# Liver metabolites in beta-thalassemia (HbbTh3/+) versus wild-type mice, negative-ion LC-MS

HbbTh3/+ mice lack one copy of both adult beta-globin genes and model beta-thalassemia intermedia, with anemia and increased red cell clearance in the liver and spleen. Livers from these mice were compared with wild-type C57BL/6 livers. Metabolites were extracted in cold methanol, acetonitrile and water and measured by reversed-phase LC-MS in negative ion mode.

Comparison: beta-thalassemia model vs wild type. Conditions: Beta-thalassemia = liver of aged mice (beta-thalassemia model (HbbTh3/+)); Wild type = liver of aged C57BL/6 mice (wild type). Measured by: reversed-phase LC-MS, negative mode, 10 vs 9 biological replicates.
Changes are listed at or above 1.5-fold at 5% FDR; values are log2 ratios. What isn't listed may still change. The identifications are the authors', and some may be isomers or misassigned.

Of 89 compounds tested, 4 were higher and 9 lower in “Beta-thalassemia” than in “Wild type”.

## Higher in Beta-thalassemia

| name | log2 fold change | consistent replicates |
| --- | --- | --- |
| Succinic acid | +2.0 | 10/10 |
| Cysteic acid | +1.2 | 10/10 |
| Phosphoethanolamine | +1.0 | 9/10 |
| N-Acetylneuraminic acid | +0.6 | 10/10 |

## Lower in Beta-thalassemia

| molecule | log2 fold change | consistent replicates |
| --- | --- | --- |
| 2-Phosphoglyceric acid or 3-Phosphoglyceric acid | -3.1 | 10/10 |
| Phosphoenolpyruvic acid | -2.7 | 10/10 |
| Maltotriose | -1.9 | 9/9 |
| Maltose | -1.8 | 10/10 |
| 6-Phosphogluconolactone | -1.5 | 9/10 |
| Citric acid | -1.4 | 10/10 |
| Glucose 6-phosphate | -1.3 | 10/10 |
| Pyrophosphate | -0.8 | 9/10 |
| Glyceraldehyde 3-phosphate or Dihydroxyacetone phosphate | -0.8 | 10/10 |

Lower glycolytic and glycogen-derived metabolites stand out in thalassemic liver: 2- or 3-phosphoglycerate, phosphoenolpyruvate, glucose 6-phosphate, maltose and maltotriose. Succinic acid is four times higher. Sickle cell mouse livers show much of the same pattern, so it may reflect shared consequences of hemolytic anemia, though glycolytic intermediates are also sensitive to the time before freezing.